**5579919 (60S ribosomal protein L18a), Aedes aegypti [Q174U3]**

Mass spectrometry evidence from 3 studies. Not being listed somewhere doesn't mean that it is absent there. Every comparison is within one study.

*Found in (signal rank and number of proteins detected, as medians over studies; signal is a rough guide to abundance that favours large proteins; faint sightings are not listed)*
- Aag-2 cells (Aedes aegypti with Chikungunya virus)	rank 65 of 1300 (1 study)
- Aag-2 cells	rank 73 of 1400 (1 study)
- larva	rank 130 of 860 (1 study)
- embryo (Aedes aegypti with Wolbachia pipientis)	rank 220 of 1000 (1 study)
- testis (Aedes aegypti with Wolbachia pipientis)	rank 370 of 2400 (1 study)
- adult female	rank 290 of 450 (1 study)